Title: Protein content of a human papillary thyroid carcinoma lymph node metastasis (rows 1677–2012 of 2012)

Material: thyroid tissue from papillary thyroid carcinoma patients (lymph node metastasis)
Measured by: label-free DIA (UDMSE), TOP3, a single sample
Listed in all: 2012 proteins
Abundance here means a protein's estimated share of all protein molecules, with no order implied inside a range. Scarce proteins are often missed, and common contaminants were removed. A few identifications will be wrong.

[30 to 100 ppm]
ABCA13 (ATP-binding cassette sub-family A member 13); ABI3BP (Target of Nesh-SH3); ACACB (Acetyl-CoA carboxylase 2); ACAD8 (Isobutyryl-CoA dehydrogenase, mitochondrial); ACADS (Short-chain specific acyl-CoA dehydrogenase, mitochondrial); ACAT2 (Acetyl-CoA acetyltransferase, cytosolic); ACOT9 (Acyl-coenzyme A thioesterase 9, mitochondrial); ACSL1 (Long-chain-fatty-acid--CoA ligase 1); ACTA1 (Actin, alpha skeletal muscle); ACTBL2 (Beta-actin-like protein 2); ACTL6A (Actin-like protein 6A); ADA (Adenosine deaminase); ADAR (Double-stranded RNA-specific adenosine deaminase).
AFAP1L2 (Actin filament-associated protein 1-like 2); AFDN (Afadin); AGFG1 (Arf-GAP domain and FG repeat-containing protein 1); AGO1 (Protein argonaute-1); AIDA (Axin interactor, dorsalization-associated protein); AKR1C3 (Aldo-keto reductase family 1 member C3); ALDH4A1 (Delta-1-pyrroline-5-carboxylate dehydrogenase, mitochondrial); ANK1 (Ankyrin-1); ANP32B (Acidic leucine-rich nuclear phosphoprotein 32 family member B); AOC3 (Amine oxidase [copper-containing] 3); AP1G1 (AP-1 complex subunit gamma-1); APBB1IP (Amyloid beta A4 precursor protein-binding family B member 1-interacting protein); APIP (Methylthioribulose-1-phosphate dehydratase).
APPL1 (DCC-interacting protein 13-alpha); ARF5 (ADP-ribosylation factor 5); ARF6 (ADP-ribosylation factor 6); ATP5PF (ATP synthase peripheral stalk subunit F6, mitochondrial); ATP6V0D1 (V-type proton ATPase subunit d 1); AZU1 (Azurocidin); BAX (Apoptosis regulator BAX); BAZ1B (Tyrosine-protein kinase BAZ1B); BCKDHB (2-oxoisovalerate dehydrogenase subunit beta, mitochondrial); BDH1 (D-beta-hydroxybutyrate dehydrogenase, mitochondrial); BPGM (Bisphosphoglycerate mutase); BROX (BRO1 domain-containing protein BROX); BSG (Basigin).
BSN (Protein bassoon); BTD (Biotinidase); C1R (Complement C1r subcomponent); C2 (Complement C2); C6 (Complement component C6); CACNA2D1 (Voltage-dependent calcium channel subunit alpha-2/delta-1); CAD (Multifunctional protein CAD); CAMK2G (Calcium/calmodulin-dependent protein kinase type II subunit gamma); CAMP (Cathelicidin antimicrobial peptide); CD109 (CD109 antigen); CDA (Cytidine deaminase); CES1P1 (Putative inactive carboxylesterase 4); CETN2 (Centrin-2).
CHD4 (Chromodomain-helicase-DNA-binding protein 4); CHI3L1 (Chitinase-3-like protein 1); CHIT1 (Chitotriosidase-1); CHMP2A (Charged multivesicular body protein 2a); CKAP5 (Cytoskeleton-associated protein 5); CLIC5 (Chloride intracellular channel protein 5); CLIC6 (Chloride intracellular channel protein 6); CLTB (Clathrin light chain B); CMA1 (Chymase); COL3A1 (Collagen alpha-1(III) chain); COL6A6 (Collagen alpha-6(VI) chain); COPS5 (COP9 signalosome complex subunit 5); COPS8 (COP9 signalosome complex subunit 8).
COQ9 (Ubiquinone biosynthesis protein COQ9, mitochondrial); CORO7 (Coronin-7); COX5B (Cytochrome c oxidase subunit 5B, mitochondrial); CPA3 (Mast cell carboxypeptidase A); CPB2 (Carboxypeptidase B2); CRABP1 (Cellular retinoic acid-binding protein 1); CRMP1 (Dihydropyrimidinase-related protein 1); CST3 (Cystatin-C); CST6 (Cystatin-M); CTSA (Lysosomal protective protein); CTTNBP2 (Cortactin-binding protein 2); CUL3 (Cullin-3); CYRIB (CYFIP-related Rac1 interactor B).
DBN1 (Drebrin); DBT (Lipoamide acyltransferase component of branched-chain alpha-keto acid dehydrogenase complex, mitochondrial); DDI2 (Protein DDI1 homolog 2); DDX21 (Nucleolar RNA helicase 2); DDX46 (Probable ATP-dependent RNA helicase DDX46); DERA (Deoxyribose-phosphate aldolase); DGKA (Diacylglycerol kinase alpha); DNAH17 (Dynein axonemal heavy chain 17); DNAJC9 (DnaJ homolog subfamily C member 9); DNM1L (Dynamin-1-like protein); DNM3 (Dynamin-3); DOCK9 (Dedicator of cytokinesis protein 9); DUT (Deoxyuridine 5'-triphosphate nucleotidohydrolase, mitochondrial).
EFEMP2 (EGF-containing fibulin-like extracellular matrix protein 2); EIF1AX (Eukaryotic translation initiation factor 1A, X-chromosomal); EIF2A (Eukaryotic translation initiation factor 2A); EIF2AK2 (Interferon-induced, double-stranded RNA-activated protein kinase); EIF4G2 (Eukaryotic translation initiation factor 4 gamma 2); EMC1 (ER membrane protein complex subunit 1); EPB41 (Protein 4.1); EPHX2 (Bifunctional epoxide hydrolase 2); EPS8L2 (Epidermal growth factor receptor kinase substrate 8-like protein 2); ESYT2 (Extended synaptotagmin-2); ETF1 (Eukaryotic peptide chain release factor subunit 1); ETFDH (Electron transfer flavoprotein-ubiquinone oxidoreductase, mitochondrial); EVL (Ena/VASP-like protein).
EVPL (Envoplakin); EXOC4 (Exocyst complex component 4); FAH (Fumarylacetoacetase); FAHD2A (Oxaloacetate tautomerase FAHD2A, mitochondrial); FASN (Fatty acid synthase); FDXR (NADPH:adrenodoxin oxidoreductase, mitochondrial); FEN1 (Flap endonuclease 1); FHL3 (Four and a half LIM domains protein 3); FKBP8 (Peptidyl-prolyl cis-trans isomerase FKBP8); FLII (Protein flightless-1 homolog); FLNC (Filamin-C); FLOT1 (Flotillin-1); FRYL (Protein furry homolog-like).
FYCO1 (FYVE and coiled-coil domain-containing protein 1); GBA1 (Lysosomal acid glucosylceramidase); GCDH (Glutaryl-CoA dehydrogenase, mitochondrial); GCN1 (Stalled ribosome sensor GCN1); GIMAP4 (GTPase IMAP family member 4); GLA (Alpha-galactosidase A); GLS (Glutaminase kidney isoform, mitochondrial); GMFG (Glia maturation factor gamma); GMPR2 (GMP reductase 2); GMPS (GMP synthase [glutamine-hydrolyzing]); GNAI3 (Guanine nucleotide-binding protein G(i) subunit alpha-3); GNAS (Guanine nucleotide-binding protein G(s) subunit alpha isoforms short); GNB4 (Guanine nucleotide-binding protein subunit beta-4).
GNPDA2 (Glucosamine-6-phosphate deaminase 2); GPD1 (Glycerol-3-phosphate dehydrogenase [NAD(+)], cytoplasmic); GPS1 (COP9 signalosome complex subunit 1); H2BC1 (Histone H2B type 1-A); HDAC2 (Histone deacetylase 2); HLA-C (HLA class I histocompatibility antigen, C alpha chain); HLA-DPB1 (HLA class II histocompatibility antigen, DP beta 1 chain); HLA-DQA2 (HLA class II histocompatibility antigen, DQ alpha 2 chain); HOOK3 (Protein Hook homolog 3); HSPA2 (Heat shock-related 70 kDa protein 2); IDH3B (Isocitrate dehydrogenase [NAD] subunit beta, mitochondrial); IDH3G (Isocitrate dehydrogenase [NAD] subunit gamma, mitochondrial); IGFALS (Insulin-like growth factor-binding protein complex acid labile subunit).
IGHV1-24 (Immunoglobulin heavy variable 1-24); IGHV1-46 (Immunoglobulin heavy variable 1-46); IGHV3-49 (Immunoglobulin heavy variable 3-49); IGHV3-64D (Immunoglobulin heavy variable 3-64D); IGHV4-28 (Immunoglobulin heavy variable 4-28); IGHV5-10-1 (Immunoglobulin heavy variable 5-10-1); IGKV1-8 (Immunoglobulin kappa variable 1-8); IGKV3-15 (Immunoglobulin kappa variable 3-15); IGKV6-21 (Immunoglobulin kappa variable 6-21); IGLC6 (Immunoglobulin lambda constant 6); IL16 (Pro-interleukin-16); INF2 (Inverted formin-2); INPP1 (Inositol polyphosphate 1-phosphatase).
ISG15 (Ubiquitin-like protein ISG15); ITGAM (Integrin alpha-M); ITSN2 (Intersectin-2); KANK2 (KN motif and ankyrin repeat domain-containing protein 2); KRAS (GTPase KRas); LCN2 (Neutrophil gelatinase-associated lipocalin); LETM1 (Mitochondrial proton/calcium exchanger protein); LMO7 (LIM domain only protein 7); LRBA (Lipopolysaccharide-responsive and beige-like anchor protein); LRP1 (Prolow-density lipoprotein receptor-related protein 1); LRP2 (Low-density lipoprotein receptor-related protein 2); LRRK2 (Leucine-rich repeat serine/threonine-protein kinase 2); LUC7L2 (Putative RNA-binding protein Luc7-like 2).
LZTFL1 (Leucine zipper transcription factor-like protein 1); MAP1B (Microtubule-associated protein 1B); MAP2K4 (Dual specificity mitogen-activated protein kinase kinase 4); MAPK3 (Mitogen-activated protein kinase 3); MARCKS (Myristoylated alanine-rich C-kinase substrate); MATN2 (Matrilin-2); MB (Myoglobin); MBOAT7 (Membrane-bound acylglycerophosphatidylinositol O-acyltransferase MBOAT7); MCAM (Cell surface glycoprotein MUC18); MCM3 (DNA replication licensing factor MCM3); MCM4 (DNA replication licensing factor MCM4); MGLL (Monoglyceride lipase); MMP9 (Matrix metalloproteinase-9).
MPRIP (Myosin phosphatase Rho-interacting protein); MT-CO2 (Cytochrome c oxidase subunit 2); MTCL1 (Microtubule cross-linking factor 1); MX1 (Interferon-induced GTP-binding protein Mx1); MYH3 (Myosin-3); MYH7 (Myosin-7); MYO1B (Unconventional myosin-Ib); MYO1D (Unconventional myosin-Id); MYO1G (Unconventional myosin-Ig); NAGA (Alpha-N-acetylgalactosaminidase); NCF2 (Neutrophil cytosol factor 2); NDUFA5 (NADH dehydrogenase [ubiquinone] 1 alpha subcomplex subunit 5); NDUFS8 (NADH dehydrogenase [ubiquinone] iron-sulfur protein 8, mitochondrial).
NOMO3 (BOS complex subunit NOMO3); NPNT (Nephronectin); NUBP2 (Cytosolic Fe-S cluster assembly factor NUBP2); OLFML3 (Olfactomedin-like protein 3); OPA1 (Dynamin-like GTPase OPA1, mitochondrial); OVCA2 (Esterase OVCA2); P0DOX3 (Immunoglobulin delta heavy chain); P4HA1 (Prolyl 4-hydroxylase subunit alpha-1); P4HA2 (Prolyl 4-hydroxylase subunit alpha-2); PAFAH1B3 (Platelet-activating factor acetylhydrolase IB subunit alpha1); PALM2AKAP2 (PALM2-AKAP2 fusion protein); PC (Pyruvate carboxylase, mitochondrial); PCYT1A (Choline-phosphate cytidylyltransferase A).
PDAP1 (28 kDa heat- and acid-stable phosphoprotein); PDCD6 (Programmed cell death protein 6); PDPR (Pyruvate dehydrogenase phosphatase regulatory subunit, mitochondrial); PFDN2 (Prefoldin subunit 2); PGAM2 (Phosphoglycerate mutase 2); PGM5 (Phosphoglucomutase-like protein 5); PHF5A (PHD finger-like domain-containing protein 5A); PHYHD1 (Phytanoyl-CoA dioxygenase domain-containing protein 1); PIR (Pirin); PLIN4 (Perilipin-4); PLOD2 (Procollagen-lysine,2-oxoglutarate 5-dioxygenase 2); PMVK (Phosphomevalonate kinase); PNPLA6 (Patatin-like phospholipase domain-containing protein 6).
POFUT1 (GDP-fucose protein O-fucosyltransferase 1); POGLUT3 (Protein O-glucosyltransferase 3); POLR2E (DNA-directed RNA polymerases I, II, and III subunit RPABC1); PPIL3 (Peptidyl-prolyl cis-trans isomerase-like 3); PPP1R21 (Protein phosphatase 1 regulatory subunit 21); PPP6C (Serine/threonine-protein phosphatase 6 catalytic subunit); PRG2 (Bone marrow proteoglycan); PRKAA1 (5'-AMP-activated protein kinase catalytic subunit alpha-1); PRPH (Peripherin); PRPS2 (Ribose-phosphate pyrophosphokinase 2); PRTN3 (Myeloblastin); PSIP1 (PC4 and SFRS1-interacting protein); PTBP3 (Polypyrimidine tract-binding protein 3).
PTPRC (Receptor-type tyrosine-protein phosphatase C); PTPRF (Receptor-type tyrosine-protein phosphatase F); PYM1 (Partner of Y14 and mago); RAB13 (Ras-related protein Rab-13); RAB5A (Ras-related protein Rab-5A); RAB5B (Ras-related protein Rab-5B); RAB6A (Ras-related protein Rab-6A); RAB8A (Ras-related protein Rab-8A); RAB8B (Ras-related protein Rab-8B); RALA (Ras-related protein Ral-A); RGS10 (Regulator of G-protein signaling 10); RNASE3 (Eosinophil cationic protein); RNASEH2A (Ribonuclease H2 subunit A).
RNASET2 (Ribonuclease T2); RPRD1B (Regulation of nuclear pre-mRNA domain-containing protein 1B); RRAS (Ras-related protein R-Ras); RYR1 (Ryanodine receptor 1); S100A12 (Protein S100-A12); SARS2 (Serine--tRNA ligase, mitochondrial); SART1 (U4/U6.U5 tri-snRNP-associated protein 1); SBSPON (Somatomedin-B and thrombospondin type-1 domain-containing protein); SCCPDH (Saccharopine dehydrogenase-like oxidoreductase); SDCBP (Syntenin-1); SDSL (Serine dehydratase-like); SEC11A (Signal peptidase complex catalytic subunit SEC11A); SEC23B (Protein transport protein Sec23B).
SERPINB8 (Serpin B8); SFTPB (Pulmonary surfactant-associated protein B); SFXN1 (Sideroflexin-1); SFXN3 (Sideroflexin-3); SGPL1 (Sphingosine-1-phosphate lyase 1); SH3KBP1 (SH3 domain-containing kinase-binding protein 1); SHMT2 (Serine hydroxymethyltransferase, mitochondrial); SKIC2 (Superkiller complex protein 2); SLC4A1 (Band 3 anion transport protein); SMARCD2 (SWI/SNF-related matrix-associated actin-dependent regulator of chromatin subfamily D member 2); SMS (Spermine synthase); SNRNP70 (U1 small nuclear ribonucleoprotein 70 kDa); SNRPB2 (U2 small nuclear ribonucleoprotein B'').
SNX12 (Sorting nexin-12); SORBS1 (Sorbin and SH3 domain-containing protein 1); SORBS3 (Vinexin); SPAG9 (C-Jun-amino-terminal kinase-interacting protein 4); SPARC (SPARC); SPR (Sepiapterin reductase); SPRYD4 (SPRY domain-containing protein 4); SRSF3 (Serine/arginine-rich splicing factor 3); STARD10 (START domain-containing protein 10); SULT1A3 (Sulfotransferase 1A3); SUMO3 (Small ubiquitin-related modifier 3); SVIL (Supervillin); TANC2 (Protein TANC2).
THBS2 (Thrombospondin-2); THOC6 (THO complex subunit 6); THSD4 (Thrombospondin type-1 domain-containing protein 4); TJP2 (Tight junction protein 2); TMOD1 (Tropomodulin-1); TP53I3 (Quinone oxidoreductase PIG3); TPM2 (Tropomyosin beta chain); TRAP1 (Heat shock protein 75 kDa, mitochondrial); TRIP6 (Thyroid receptor-interacting protein 6); TUBA8 (Tubulin alpha-8 chain); TUBB3 (Tubulin beta-3 chain); UBXN1 (UBX domain-containing protein 1); UCP1 (Mitochondrial brown fat uncoupling protein 1).
USH2A (Usherin); VAPB (Vesicle-associated membrane protein-associated protein B/C); WDFY1 (WD repeat and FYVE domain-containing protein 1); XPO7 (Exportin-7); XPOT (Exportin-T); ZNFX1 (NFX1-type zinc finger-containing protein 1).

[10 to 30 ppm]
ALDH1B1 (Aldehyde dehydrogenase X, mitochondrial); AMY1A (Alpha-amylase 1); CD34 (Hematopoietic progenitor cell antigen CD34); COMP (Cartilage oligomeric matrix protein); CRP (C-reactive protein); DNAH6 (Dynein axonemal heavy chain 6); ECPAS (Proteasome adapter and scaffold protein ECM29); EPB42 (Protein 4.2); EPX (Eosinophil peroxidase); GRIPAP1 (GRIP1-associated protein 1); HK2 (Hexokinase-2); HK3 (Hexokinase-3); HYDIN (Hydrocephalus-inducing protein homolog); MAPRE2 (Microtubule-associated protein RP/EB family member 2).
MXRA5 (Matrix-remodeling-associated protein 5); MYO1F (Unconventional myosin-If); PCOLCE (Procollagen C-endopeptidase enhancer 1); PGAM4 (Probable phosphoglycerate mutase 4); PLBD1 (Phospholipase B-like 1); PLS1 (Plastin-1); PPFIBP1 (Liprin-beta-1); PPIF (Peptidyl-prolyl cis-trans isomerase F, mitochondrial); RCN3 (Reticulocalbin-3); RPIA (Ribose-5-phosphate isomerase); SEPTIN1 (Septin-1); SFN (14-3-3 protein sigma); SFRP4 (Secreted frizzled-related protein 4); TIMP3 (Metalloproteinase inhibitor 3).
TMPO (Lamina-associated polypeptide 2, isoform alpha).

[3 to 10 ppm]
DNAH12 (Dynein axonemal heavy chain 12); NEFM (Neurofilament medium polypeptide).